# Fam168a Protein FAM168A, Mus musculus [Q8BGZ2]

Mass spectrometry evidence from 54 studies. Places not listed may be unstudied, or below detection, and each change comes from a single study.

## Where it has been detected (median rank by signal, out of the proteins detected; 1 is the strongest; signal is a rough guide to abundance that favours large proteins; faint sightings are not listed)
spinal cord stem cell cultures  rank 1200 of 7700 (1 study)
primary neurons  rank 2700 of 9200 (1 study)
glomerulus  rank 2400 of 6300 (3 studies, 2200 to 3100)
embryonic cerebral cortex  rank 2500 of 6200 (2 studies)
neural progenitor cells  rank 2700 of 6300 (1 study)
cortical neurons  rank 2700 of 5800 (2 studies, 1700 to 3800)
microglia  rank 3300 of 7000 (3 studies, 3200 to 4900)
brain  rank 3600 of 7400 (7 studies, 2800 to 4600)
cerebellum  rank 3600 of 6900 (3 studies, 2000 to 4200)
embryonic fibroblasts  rank 3800 of 7600 (4 studies, 2900 to 4300)
retina  rank 3500 of 6300 (2 studies, 3200 to 3900)
mIMCD3 cells  rank 3400 of 5400 (1 study)
astrocytes  rank 3700 of 6200 (1 study)
hippocampus  rank 3800 of 6300 (2 studies, 2400 to 5200)
T cells  rank 4200 of 7400 (1 study)
ovary  rank 4400 of 7900 (1 study)
neocortex  rank 3600 of 5100 (1 study)
cultured microglia  rank 4300 of 7000 (1 study)
cerebral cortex  rank 4400 of 6800 (1 study)
lung fibroblasts  rank 4500 of 7100 (1 study)
thalamus  rank 5100 of 8800 (1 study)
lymph node T cells  rank 4500 of 7000 (1 study)
lung  rank 5200 of 9100 (2 studies, 4700 to 5800)
NIH-3T3 cells  rank 4600 of 6800 (1 study)
thymus  rank 5000 of 8000 (1 study)
somites  rank 4900 of 7500 (1 study)
Hepa 1-6 cells  rank 5000 of 7800 (1 study)
anterior presomitic mesoderm  rank 5000 of 7500 (1 study)
CD4+ T cells  rank 4900 of 7400 (3 studies, 4500 to 5100)
testis  rank 5400 of 8600 (1 study)

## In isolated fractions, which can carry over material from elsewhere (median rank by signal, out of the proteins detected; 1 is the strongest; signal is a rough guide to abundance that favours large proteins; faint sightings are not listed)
RAW264.7 cells, phagosomes  rank 530 of 2800 (1 study)

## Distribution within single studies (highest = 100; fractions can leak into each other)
microglia 100, cultured microglia 50, BV-2 cells 7
brain 100, heart 62, spleen 42, stomach 39, down to liver 30

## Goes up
mouse NIH-3T3 fibroblasts; valinomycin with oleic acid vs valinomycin alone: quantified only in Valinomycin + oleic acid (n=3)
spleen of C57BL/6J mice; 4 weeks vs 1 week of age: 1.5× (n=10)

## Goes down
primary CD4+ T cells from mice transduced with an empty vector; CD3/CD28 activation for 24 h vs non-stimulated, empty vector: 1.6× (n=4)
primary CD4+ T cells from mice transduced with an empty vector; CD3/CD28 activation for 48 h vs non-stimulated, empty vector: 1.7× (n=4)
mouse Hepa1-6 hepatoma cells; 6-AN/Cys@ZIF-8 (24 h) vs untreated: 1.5× (n=4)
Lin-negative leukemia stem cells sorted from spleens of leukemic mice; Slc6a6 (TauT) knockout vs wild type: 2.6× (n=5)
quiescent primary lung fibroblasts from mice, grown to confluence in culture; 32 °C vs 37 °C, both in 350 mOsm/l medium: 1.4× (n=2)
back skin of adult mice; zileuton vs vehicle gel, both with imiquimod: quantified only in IMQ + vehicle (n=6)

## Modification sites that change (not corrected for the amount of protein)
T107 phosphorylation (Q8BGZ2): cultured hippocampal neurons from mouse embryos (DIV21); high KCl (56 mM, 5 min) vs low KCl (5.6 mM, 5 min): 2.2× lower (n=4)